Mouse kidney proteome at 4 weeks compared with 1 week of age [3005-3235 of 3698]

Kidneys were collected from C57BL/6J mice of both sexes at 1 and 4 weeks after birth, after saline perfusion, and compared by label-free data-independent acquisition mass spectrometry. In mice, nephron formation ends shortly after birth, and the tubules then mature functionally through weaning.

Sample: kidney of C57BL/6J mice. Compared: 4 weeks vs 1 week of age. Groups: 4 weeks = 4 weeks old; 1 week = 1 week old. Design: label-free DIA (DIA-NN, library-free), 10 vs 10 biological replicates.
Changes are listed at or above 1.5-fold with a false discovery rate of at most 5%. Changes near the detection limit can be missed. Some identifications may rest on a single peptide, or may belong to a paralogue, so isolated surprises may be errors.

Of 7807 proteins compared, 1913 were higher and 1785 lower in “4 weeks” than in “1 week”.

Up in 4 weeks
symbol	protein_id	description	fold	replicates_agreeing
Gatc	Q8CBY0	Glutamyl-tRNA(Gln) amidotransferase subunit C, mitochondrial	1.7x	7/7
Aup1	P70295	Lipid droplet-regulating VLDL assembly factor AUP1	1.7x	10/10
Gapdh	P16858	Glyceraldehyde-3-phosphate dehydrogenase	1.7x	10/10
Arhgef28	P97433	Rho guanine nucleotide exchange factor 28	1.7x	10/10
Dnlz	Q9D113	DNL-type zinc finger protein	1.7x	10/10
Rps27l	Q6ZWY3	Small ribosomal subunit protein eS27-like	1.7x	10/10
Park7	Q99LX0	Parkinson disease protein 7 homolog	1.7x	10/10
Gpx3	P46412	Glutathione peroxidase 3	1.7x	10/10
Tap1	P21958	Antigen peptide transporter 1	1.7x	10/10
Prps2	Q9CS42	Ribose-phosphate pyrophosphokinase 2	1.7x	10/10
Alad	P10518	Delta-aminolevulinic acid dehydratase	1.7x	10/10
Rusc1	Q8BG26	AP-4 complex accessory subunit RUSC1	1.7x	7/7
Krt72	Q6IME9	Keratin, type II cytoskeletal 72	1.7x	5/5
Dnah5	Q8VHE6	Dynein axonemal heavy chain 5	1.7x	10/10
Ldha	P06151	L-lactate dehydrogenase A chain	1.7x	10/10
Agpat1	O35083	1-acyl-sn-glycerol-3-phosphate acyltransferase alpha	1.7x	10/10
Fars2	Q99M01	Phenylalanine--tRNA ligase, mitochondrial	1.7x	10/10
Cideb	O70303	Lipid transferase CIDEB	1.7x	9/9
Phb1	P67778	Prohibitin 1	1.7x	10/10
Spp1	P10923	Osteopontin	1.7x	9/10
Ndufaf7	Q9CWG8	Protein arginine methyltransferase NDUFAF7, mitochondrial	1.7x	10/10
Mrpl48	Q8JZS9	Large ribosomal subunit protein mL48	1.7x	10/10
Isg15	Q64339	Ubiquitin-like protein ISG15	1.7x	10/10
Sar1b	Q9CQC9	Small COPII coat GTPase SAR1B	1.7x	10/10
Cant1	Q8VCF1	Soluble calcium-activated nucleotidase 1	1.7x	5/5
Wwp1	Q8BZZ3	NEDD4-like E3 ubiquitin-protein ligase WWP1	1.7x	10/10
Lmf1	Q3U3R4	Lipase maturation factor 1	1.7x	10/10
Pcdhb14	Q6PB90	Protocadherin beta-14	1.7x	10/10
Mien1	Q9CQ86	Migration and invasion enhancer 1	1.7x	10/10
Rab37	Q9JKM7	Ras-related protein Rab-37	1.7x	10/10
Lmbrd2	Q8C561	G-protein coupled receptor-associated protein LMBRD2	1.7x	10/10
Lcp1	Q61233	Plastin-2	1.7x	10/10
Pex11b	Q9Z210	Peroxisomal membrane protein 11B	1.7x	10/10
Bst2	Q8R2Q8	Bone marrow stromal antigen 2	1.7x	10/10
Myo1d	Q5SYD0	Unconventional myosin-Id	1.7x	10/10
Dtd1	Q9DD18	D-aminoacyl-tRNA deacylase 1	1.7x	10/10
Sncg	Q9Z0F7	Gamma-synuclein	1.7x	10/10
Timm23	Q9WTQ8	Mitochondrial import inner membrane translocase subunit Tim23	1.7x	10/10
C1qbp	O35658	Complement component 1 Q subcomponent-binding protein, mitochondrial	1.7x	10/10
Arhgap6	O54834	Rho GTPase-activating protein 6	1.7x	9/10
Pgm1	Q9D0F9	Phosphoglucomutase-1	1.7x	10/10
Sypl1	O09117	Synaptophysin-like protein 1	1.7x	10/10
Ptcd2	Q8R3K3	Pentatricopeptide repeat-containing protein 2, mitochondrial	1.7x	10/10
Lmo7	E9PYF4	LIM domain only 7	1.7x	10/10
Enpp4	Q8BTJ4	Bis(5'-adenosyl)-triphosphatase enpp4	1.7x	10/10
Gadd45gip1	Q9CR59	Large ribosomal subunit protein mL64	1.7x	10/10
Epn1	Q80VP1	Epsin-1	1.7x	10/10
Cdhr2	E9Q7P9	Cadherin-related family member 2	1.7x	10/10
Gpi	P06745	Glucose-6-phosphate isomerase	1.7x	10/10
Slco1a6	Q99J94	Solute carrier organic anion transporter family member 1A6	1.7x	10/10
Rdx	P26043	Radixin	1.7x	10/10
Parp9	Q8CAS9	Protein mono-ADP-ribosyltransferase PARP9	1.7x	10/10
Naxe	Q8K4Z3	NAD(P)H-hydrate epimerase	1.7x	10/10
Slc1a2	P43006	Excitatory amino acid transporter 2	1.7x	5/6
Sv2c	Q69ZS6	Synaptic vesicle glycoprotein 2C	1.7x	2/2
Pdk1	Q8BFP9	[Pyruvate dehydrogenase (acetyl-transferring)] kinase isozyme 1, mitochondrial	1.7x	10/10
Grpel1	Q99LP6	GrpE protein homolog 1, mitochondrial	1.7x	10/10
Mul1	Q8VCM5	Mitochondrial ubiquitin ligase activator of NFKB 1	1.7x	10/10
Atpaf2	Q91YY4	ATP synthase mitochondrial F1 complex assembly factor 2	1.7x	10/10
Mapk13	Q9Z1B7	Mitogen-activated protein kinase 13	1.7x	3/3
Cdh13	Q9WTR5	Cadherin-13	1.7x	8/9
Ift172	Q6VH22	Intraflagellar transport protein 172 homolog	1.7x	10/10
Pgam1	Q9DBJ1	Phosphoglycerate mutase 1	1.7x	10/10
Amy1	P00687	Alpha-amylase 1	1.7x	8/10
C8b	Q8BH35	Complement component C8 beta chain	1.7x	4/4
Timm8b	P62077	Mitochondrial import inner membrane translocase subunit Tim8 B	1.7x	10/10
Epb41l1	Q9Z2H5	Band 4.1-like protein 1	1.7x	10/10
Timm44	O35857	Mitochondrial import inner membrane translocase subunit TIM44	1.7x	10/10
Q5EBG8	Q5EBG8	Uncharacterized protein C1orf50 homolog	1.7x	10/10
Slc9a8	Q8R4D1	Sodium/hydrogen exchanger 8	1.7x	10/10
Srcin1	Q9QWI6	SRC kinase signaling inhibitor 1	1.7x	10/10
H2-Ob	A0A494BB12	Histocompatibility 2, O region beta locus	1.7x	3/3
Pnpla8	Q8K1N1	Calcium-independent phospholipase A2-gamma	1.7x	10/10
Tbxa2r	P30987	Thromboxane A2 receptor	1.7x	5/5
Mrps21	P58059	Small ribosomal subunit protein bS21m	1.7x	10/10
Arl6	O88848	ADP-ribosylation factor-like protein 6	1.7x	10/10
Dhodh	O35435	Dihydroorotate dehydrogenase (quinone), mitochondrial	1.7x	10/10
Ociad1	Q9CRD0	OCIA domain-containing protein 1	1.7x	10/10
Oma1	Q9D8H7	Metalloendopeptidase OMA1, mitochondrial	1.7x	10/10
Dcaf11	Q91VU6	DDB1- and CUL4-associated factor 11	1.7x	10/10
Mrpl14	Q9D1I6	Large ribosomal subunit protein uL14m	1.7x	10/10
Osbpl1a	Q91XL9	Oxysterol-binding protein-related protein 1	1.7x	10/10
Znrf2	Q71FD5	E3 ubiquitin-protein ligase ZNRF2	1.7x	10/10
Ank2	Q8C8R3	Ankyrin-2	1.7x	10/10
Cpeb4	Q7TN98	Cytoplasmic polyadenylation element-binding protein 4	1.7x	10/10
Mal2	Q8BI08	Protein MAL2	1.7x	7/7
Mrps34	Q9JIK9	Small ribosomal subunit protein mS34	1.7x	10/10
Krt10	P02535	Keratin, type I cytoskeletal 10	1.7x	10/10
Nme2	Q01768	Nucleoside diphosphate kinase B	1.7x	10/10
Rit1	P70426	GTP-binding protein Rit1	1.7x	10/10
Ddah1	Q9CWS0	N(G),N(G)-dimethylarginine dimethylaminohydrolase 1	1.7x	10/10
Serpinb1a	Q9D154	Leukocyte elastase inhibitor A	1.7x	10/10
Tcea3	P23881	Transcription elongation factor A protein 3	1.7x	10/10
Sh3tc1	G3X9F6	SH3 domain and tetratricopeptide repeats 1	1.7x	10/10
Stat1	P42225	Signal transducer and activator of transcription 1	1.7x	10/10
Aldh1a7	O35945	Aldehyde dehydrogenase, cytosolic 1	1.7x	10/10
Hdac10	Q6P3E7	Polyamine deacetylase HDAC10	1.7x	10/10
Pnp	P23492	Purine nucleoside phosphorylase	1.7x	10/10
Ablim1	Q8K4G5	Actin-binding LIM protein 1	1.7x	10/10
Mrpl37	Q921S7	Large ribosomal subunit protein mL37	1.7x	10/10
Tmem47	Q9JJG6	Transmembrane protein 47	1.7x	5/5
Adk	P55264	Adenosine kinase	1.7x	10/10
Sh3d19	Q91X43	SH3 domain-containing protein 19	1.7x	8/8
Dtna	Q9D2N4	Dystrobrevin alpha	1.7x	9/10
Gnai1	B2RSH2	Guanine nucleotide-binding protein G(i) subunit alpha-1	1.7x	10/10
Nmnat1	Q9EPA7	Nicotinamide/nicotinic acid mononucleotide adenylyltransferase 1	1.7x	10/10
Lmtk2	Q3TYD6	Serine/threonine-protein kinase LMTK2	1.7x	10/10
Mrps28	Q9CY16	Small ribosomal subunit protein bS1m	1.7x	10/10
Nipsnap2	O55126	Protein NipSnap homolog 2	1.7x	10/10
Tmem126b	Q9D1R1	Complex I assembly factor TMEM126B, mitochondrial	1.7x	10/10
Tsfm	Q9CZR8	Elongation factor Ts, mitochondrial	1.7x	10/10
Q8WUR0	Q8WUR0	Protein C19orf12 homolog	1.7x	10/10
Bsn	O88737	Protein bassoon	1.7x	9/10
Ces2e	Q8BK48	Pyrethroid hydrolase Ces2e	1.7x	10/10
Baiap2	Q8BKX1	BAR/IMD domain-containing adapter protein 2	1.7x	10/10

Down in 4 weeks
gene	protein_id	protein_name	fold	replicates_agreeing
Adam22	Q9R1V6	Disintegrin and metalloproteinase domain-containing protein 22	1.6x	3/3
Cpsf4	Q8BQZ5	Cleavage and polyadenylation specificity factor subunit 4	1.6x	8/9
Stk10	O55098	Serine/threonine-protein kinase 10	1.6x	10/10
Angptl2	Q9R045	Angiopoietin-related protein 2	1.6x	7/7
Exosc4	Q921I9	Exosome complex component RRP41	1.6x	10/10
Tmtc3	Q8BRH0	Protein O-mannosyl-transferase TMTC3	1.6x	10/10
Cyb5r4	Q3TDX8	Cytochrome b5 reductase 4	1.6x	10/10
Dpagt1	P42867	UDP-N-acetylglucosamine--dolichyl-phosphate N-acetylglucosaminephosphotransferase	1.6x	5/5
Rbmx2	Q8R0F5	RNA-binding motif protein, X-linked 2	1.6x	9/9
Nop10	Q9CQS2	H/ACA ribonucleoprotein complex subunit 3	1.6x	10/10
Retreg3	Q9CQV4	Reticulophagy regulator 3	1.6x	5/5
Gba2	Q69ZF3	Non-lysosomal glucosylceramidase	1.6x	10/10
Anxa6	P14824	Annexin A6	1.6x	10/10
Cdh5	P55284	Cadherin-5	1.6x	10/10
Lsg1	Q3UM18	Large subunit GTPase 1 homolog	1.6x	8/9
Optn	Q8K3K8	Optineurin	1.6x	10/10
Nup160	Q9Z0W3	Nuclear pore complex protein Nup160	1.6x	10/10
Chd8	Q09XV5	Chromodomain-helicase-DNA-binding protein 8	1.6x	9/9
Nop2	Q922K7	28S rRNA (cytosine-C(5))-methyltransferase	1.6x	10/10
Ramp2	Q9WUP0	Receptor activity-modifying protein 2	1.6x	5/6
Sart3	Q9JLI8	Spliceosome associated factor 3, U4/U6 recycling protein	1.6x	10/10
Nup58	Q8R332	Nucleoporin p58/p45	1.6x	10/10
Thumpd1	Q99J36	THUMP domain-containing protein 1	1.6x	10/10
Rasa1	E9PYG6	RAS p21 protein activator 1	1.6x	10/10
Lsm3	P62311	U6 snRNA-associated Sm-like protein LSm3	1.6x	10/10
Spp2	Q8K1I3	Secreted phosphoprotein 24	1.6x	10/10
Krr1	Q8BGA5	KRR1 small subunit processome component homolog	1.6x	5/6
Serbp1	Q9CY58	SERPINE1 mRNA-binding protein 1	1.6x	10/10
Sf3b4	Q8QZY9	Splicing factor 3B subunit 4	1.6x	10/10
Ssu72	Q9CY97	RNA polymerase II subunit A C-terminal domain phosphatase SSU72	1.6x	10/10
Dnajc2	P54103	DnaJ homolog subfamily C member 2	1.6x	10/10
Nup85	Q8R480	Nuclear pore complex protein Nup85	1.6x	10/10
Scamp3	O35609	Secretory carrier-associated membrane protein 3	1.6x	10/10
Bcas2	Q9D287	Pre-mRNA-splicing factor SPF27	1.6x	10/10
Dynlt1	P51807	Dynein light chain Tctex-type 1	1.6x	10/10
Ewsr1	Q61545	RNA-binding protein EWS	1.6x	10/10
Rpf2	Q9JJ80	Ribosome production factor 2 homolog	1.6x	10/10
Trir	Q9D735	Telomerase RNA component interacting RNase	1.6x	10/10
Phax	Q9JJT9	Phosphorylated adapter RNA export protein	1.6x	10/10
Smad2	Q62432	Mothers against decapentaplegic homolog 2	1.6x	10/10
Strn4	P58404	Striatin-4	1.6x	10/10
Tmed1	Q3V009	Transmembrane emp24 domain-containing protein 1	1.6x	10/10
Dhx15	O35286	ATP-dependent RNA helicase DHX15	1.6x	10/10
Dus3l	Q91XI1	tRNA-dihydrouridine(47) synthase [NAD(P)(+)]-like	1.6x	10/10
Crnkl1	P63154	Crooked neck-like protein 1	1.6x	10/10
Zranb2	Q9R020	Zinc finger Ran-binding domain-containing protein 2	1.6x	10/10
Ash2l	Q91X20	Set1/Ash2 histone methyltransferase complex subunit ASH2	1.6x	10/10
Wbp4	Q61048	WW domain-binding protein 4	1.6x	8/8
Pear1	Q8VIK5	Platelet endothelial aggregation receptor 1	1.6x	9/9
Tjp1	P39447	Tight junction protein 1	1.6x	10/10
Pigx	Q99LV7	GPI alpha-1,4-mannosyltransferase I, stabilizing subunit	1.6x	10/10
Vezf1	Q5SXC4	Vascular endothelial zinc finger 1	1.6x	10/10
Exosc6	Q8BTW3	Exosome complex component MTR3	1.6x	10/10
Nudt3	Q9JI46	Diphosphoinositol polyphosphate phosphohydrolase 1	1.6x	10/10
Rsl24d1	Q99L28	Probable ribosome biogenesis protein RLP24	1.6x	3/3
Rnf214	Q8BFU3	RING finger protein 214	1.6x	10/10
Zbtb44	Q8R0A2	Zinc finger and BTB domain-containing protein 44	1.6x	3/3
Nup214	Q80U93	Nuclear pore complex protein Nup214	1.6x	10/10
Notch2	O35516	Neurogenic locus notch homolog protein 2	1.6x	10/10
Ctdp1	Q7TSG2	RNA polymerase II subunit A C-terminal domain phosphatase	1.6x	10/10
Mrc2	Q64449	C-type mannose receptor 2	1.6x	10/10
Gtf3c5	Q8R2T8	General transcription factor 3C polypeptide 5	1.6x	10/10
F12	Q80YC5	Coagulation factor XII	1.6x	4/4
Glg1	Q61543	Golgi apparatus protein 1	1.6x	10/10
Nup153	E9Q3G8	Nuclear pore complex protein Nup153	1.6x	10/10
Rxra	P28700	Retinoic acid receptor RXR-alpha	1.6x	10/10
Zswim4	Q8C7B8	Zinc finger SWIM domain-containing protein 4	1.6x	5/5
Arhgef1	Q61210	Rho guanine nucleotide exchange factor 1	1.6x	10/10
Bag2	Q91YN9	BAG family molecular chaperone regulator 2	1.6x	10/10
Utp18	Q5SSI6	U3 small nucleolar RNA-associated protein 18 homolog	1.6x	10/10
Plau	P06869	Urokinase-type plasminogen activator	1.6x	9/9
Nol6	Q8R5K4	Nucleolar protein 6	1.6x	3/3
Crtc3	Q91X84	CREB-regulated transcription coactivator 3	1.6x	5/5
Phf2	Q9WTU0	Lysine-specific demethylase PHF2	1.6x	10/10
Hmgb1	P63158	High mobility group protein B1	1.6x	10/10
Camsap2	Q8C1B1	Calmodulin-regulated spectrin-associated protein 2	1.6x	7/7
Bpnt2	Q80V26	Golgi-resident adenosine 3',5'-bisphosphate 3'-phosphatase	1.6x	10/10
F11	Q91Y47	Coagulation factor XI	1.6x	5/5
Igkv12-46	A0A140T8P6	Immunoglobulin kappa variable 12-46	1.6x	6/6
Strbp	Q91WM1	Spermatid perinuclear RNA-binding protein	1.6x	10/10
Fga	E9PV24	Fibrinogen alpha chain	1.6x	9/10
Qsox2	Q3TMX7	Sulfhydryl oxidase 2	1.6x	8/8
Npc2	Q9Z0J0	NPC intracellular cholesterol transporter 2	1.6x	10/10
Cldn1	O88551	Claudin-1	1.6x	10/10
Psmg1	Q9JK23	Proteasome assembly chaperone 1	1.6x	10/10
Srsf7	Q8BL97	Serine/arginine-rich splicing factor 7	1.6x	10/10
Dipk2a	Q3USZ8	Divergent protein kinase domain 2A	1.6x	2/2
Ddx5	Q61656	Probable ATP-dependent RNA helicase DDX5	1.6x	10/10
Dkc1	Q9ESX5	H/ACA ribonucleoprotein complex subunit DKC1	1.6x	10/10
Abracl	Q4KML4	Costars family protein ABRACL	1.6x	10/10
Mycbp2	Q7TPH6	E3 ubiquitin-protein ligase MYCBP2	1.6x	10/10
Aebp1	Q640N1	Adipocyte enhancer-binding protein 1	1.6x	10/10
Mad1l1	Q9WTX8	Mitotic spindle assembly checkpoint protein MAD1	1.6x	10/10
Fhip2a	Q8CDM8	FHF complex subunit HOOK interacting protein 2A	1.6x	10/10
Zfr	O88532	Zinc finger RNA-binding protein	1.6x	10/10
Tnks1bp1	P58871	182 kDa tankyrase-1-binding protein	1.6x	10/10
Chd2	E9PZM4	Chromodomain-helicase-DNA-binding protein 2	1.6x	10/10
Thoc5	Q8BKT7	THO complex subunit 5 homolog	1.6x	10/10
Ddx56	Q9D0R4	Probable ATP-dependent RNA helicase DDX56	1.6x	10/10
Polr2m	Q6P6I6	DNA-directed RNA polymerase II subunit GRINL1A	1.6x	2/2
Efnb1	P52795	Ephrin-B1	1.6x	10/10
Tpr	F6ZDS4	Nucleoprotein TPR	1.6x	10/10
Dock6	Q8VDR9	Dedicator of cytokinesis protein 6	1.6x	10/10
Ube2s	Q921J4	Ubiquitin-conjugating enzyme E2 S	1.6x	5/5
Dffa	O54786	DNA fragmentation factor subunit alpha	1.6x	10/10
Trmt2a	Q8BNV1	tRNA (uracil-5-)-methyltransferase homolog A	1.6x	10/10
Icmt	Q9EQK7	Protein-S-isoprenylcysteine O-methyltransferase	1.6x	8/8
Dph7	Q9CYU6	Diphthine methyltransferase	1.6x	3/3
Stub1	Q9WUD1	E3 ubiquitin-protein ligase CHIP	1.6x	10/10
Exosc10	P56960	Exosome complex component 10	1.6x	10/10
Prpf6	Q91YR7	Pre-mRNA-processing factor 6	1.6x	10/10
Dapk3	O54784	Death-associated protein kinase 3	1.6x	9/9
Ogn	Q62000	Mimecan	1.6x	9/10
Coro2b	Q8BH44	Coronin-2B	1.6x	10/10
Dhx38	Q80X98	RNA helicase	1.6x	10/10
Znf740	Q6NZQ6	Zinc finger protein 740	1.6x	3/3